Mus musculus Jak2 (Tyrosine-protein kinase JAK2) [Q62120]

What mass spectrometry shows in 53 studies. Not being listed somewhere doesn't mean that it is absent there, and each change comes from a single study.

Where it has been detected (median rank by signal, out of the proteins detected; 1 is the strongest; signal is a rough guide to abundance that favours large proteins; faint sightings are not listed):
frontal cortex — no. 93 of 4200 (1 study)
cortical GFP-negative cells — no. 530 of 4700 (1 study)
lymph node T cells — no. 1900 of 7000 (1 study)
blood myeloid cells — no. 1900 of 6000 (1 study)
Th2 cells — no. 2500 of 7200 (2 studies, 1700 to 3400)
spinal cord macrophages — no. 2800 of 8400 (1 study)
B cells — no. 3100 of 7100 (2 studies, 1700 to 4500)
blood basophils — no. 2300 of 3700 (1 study)
skeletal muscle — no. 2800 of 5300 (2 studies, 690 to 4900)
activated CD4+ T cells — no. 2600 of 4600 (2 studies, 2600 to 2700)
striatum — no. 3700 of 8800 (1 study)
microglia — no. 3500 of 7400 (3 studies, 660 to 4700)
Th17 cells — no. 3200 of 6000 (1 study)
cerebral cortex — no. 4000 of 7900 (2 studies, 2700 to 5400)
hepatoma cells — no. 4500 of 8600 (1 study)
retina — no. 4200 of 7300 (1 study)
colon epithelial cells — no. 4300 of 7700 (1 study)
primary neurons — no. 4800 of 9200 (1 study)
CD4+ T cells — no. 4300 of 7100 (2 studies, 4100 to 4500)
Ba/F3 cells — no. 4000 of 5700 (1 study)
glomeruli — no. 5200 of 9700 (1 study)
liver sinusoidal endothelial cells — no. 4300 of 6500 (1 study)
MIN6 cells — no. 5000 of 8300 (1 study)
C2C12 cells — no. 4600 of 7200 (1 study)
embryonic fibroblasts — no. 5000 of 7700 (1 study)
cortical neurons — no. 5500 of 8600 (1 study)
brain — no. 5900 of 9700 (2 studies, 5100 to 6600)
liver — no. 6000 of 9600 (2 studies)
spleen — no. 5800 of 8300 (3 studies, 4100 to 6200)
kidney — no. 6500 of 11000 (1 study)
visceral adipose tissue — no. 6000 of 8700 (1 study)
subcutaneous adipose tissue — no. 6000 of 8700 (1 study)

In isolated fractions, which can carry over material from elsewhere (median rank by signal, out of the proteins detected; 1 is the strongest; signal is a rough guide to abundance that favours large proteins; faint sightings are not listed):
bone marrow, membranes — no. 2200 of 8900 (1 study)

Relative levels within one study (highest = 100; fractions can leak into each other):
fractions of 4T1 cells: small extracellular vesicles 100, motile vesicles 48, large extracellular vesicles 27, blebbisomes 16, down to 2800 g pellet 16

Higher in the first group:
primary B cells from mouse lymph nodes, activated in culture | LPS + IL-4 stimulation vs naive | 3.3x (n=3)
primary B cells from mouse lymph nodes, activated in culture | rapamycin vs no rapamycin, both with anti-IgM + anti-CD40 + IL-4 | 2.5x (n=3)
primary B cells from mouse lymph nodes | activated vs naive | 2.3x (n=3)
CD19+ B cells sorted from lymph nodes of adult C57BL/6 mice | LPS and IL-4 (24 h) vs naive | 2.2x (n=3)
B cells purified from lymph nodes of adult C57BL/6 mice | anti-CD40 + IL-4 (40 h) vs naive | 3x (n=3)
B cells purified from lymph nodes of adult C57BL/6 mice | anti-IgM (40 h) vs naive | 4x (n=3)
B cells purified from lymph nodes of adult C57BL/6 mice | anti-IgM + anti-CD40 + IL-4 (40 h) vs naive | 3.7x (n=3)
B cells purified from lymph nodes of adult C57BL/6 mice | anti-IgM + IL-4 (40 h) vs naive | 4.9x (n=3)
bone marrow-derived macrophages differentiated in vitro with M-CSF from C57BL/6J mice | LPS (10 ng/ml, 24 h) vs untreated | 2.9x (n=4)
primary CD4+ T cells from mice transduced with an empty vector | CD3/CD28 activation for 24 h vs non-stimulated, empty vector | 1.9x (n=4)
primary CD4+ T cells from mice transduced with an empty vector | CD3/CD28 activation for 48 h vs non-stimulated, empty vector | 1.6x (n=4)
cytotoxic CD8+ T cells (CTL) generated in culture from P14 TCR-transgenic mouse lymphocytes | TCR restimulation (4 h) vs unstimulated | quantified only in TCR 4 h (n=3)
immortalized adult-derived mouse microglial (IMG) cells | LPS (24 h) vs untreated, in wild type cells | 2.1x (n=3)
quiescent primary lung fibroblasts from mice, grown to confluence in culture | 32 °C vs 37 °C, both in 350 mOsm/l medium | 1.3x (n=2)
macrophages differentiated in culture from mouse Hoxb8 progenitors with M-CSF | LPS (100 ng/ml, 24 h) vs untrained | 3.1x (n=4)
macrophages differentiated in culture from mouse Hoxb8 progenitors with M-CSF | poly(I:C) (10 µg/ml, 24 h) vs untrained | 3x (n=4)
CD11b-positive microglia isolated from cerebrum of mice | APP NL-G-F knock-in vs wild type, 12 months old | 11x (n=3)
MutuDC dendritic cell line from mouse | CpG vs mock | 3.9x (n=3)
pancreas of mice | cerulein-induced acute pancreatitis vs sham | 1.6x (n=6)
splenic B cells from adult C57BL/6J mice | fluvastatin pre-treatment vs none, both LPS + IL-4 in cholesterol-free medium | 4.4x (n=4)

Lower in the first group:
splenic CD23+ B cells from mice, purified and stimulated in vitro | TLR9 ligand added vs none, in wild-type B cells stimulated with anti-IgM and anti-CD40 | 2x (n=4)
splenic CD23+ B cells from mice, purified and stimulated in vitro | TLR9 ligand added vs none, in Rock1 knockout B cells stimulated with anti-IgM and anti-CD40 | 1.8x (n=4)
mouse Hepa1-6 hepatoma cells | 6-AN/Cys@ZIF-8 (24 h) vs untreated | 1.9x (n=4)
immortalized adult-derived mouse microglial (IMG) cells | Kdm5b knockout pool vs wild type, both with LPS for 24 h | 1.6x (n=3)
oocyte-like cells (mini-oocytes) induced in culture from mouse embryonic stem cells vs fully grown oocytes collected from ovaries of mice | 4F mini-oocytes (day 21) vs in vivo fully grown oocytes | quantified only in In vivo oocytes (n=3)

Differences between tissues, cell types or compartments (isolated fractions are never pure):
extracellular vesicles from mouse 4T1 breast cancer cells | MoVes vs small EVs | 1.9x lower (n=3)
extracellular vesicles from mouse 4T1 breast cancer cells | MoVes vs large EVs | 1.5x higher (n=3)
Mus musculus | cTECs vs mTECs | 1.4x higher (n=3)

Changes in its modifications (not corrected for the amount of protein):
S523 phosphorylation (Q62120): quiescent primary lung fibroblasts from mice, grown to confluence in culture | 32 °C vs 37 °C, both in 350 mOsm/l medium | 1.9x higher (n=2)
T525 phosphorylation (Q62120): mouse 3T3-L1 adipocytes differentiated in culture | TNF vs untreated, both unstimulated | 7.2x higher (n=4)
Y570 phosphorylation (Q62120): mouse Ba/F3 pro-B cells expressing JAK2 | ruxolitinib and EPO vs EPO alone, wild-type JAK2 | 2.3x higher (n=4)
Y570 phosphorylation (Q62120): short-term expanded primary CD4+ T cells from mouse lymph nodes and spleen | TCR stimulation (120 s) vs unstimulated | 1.6x lower (n=3)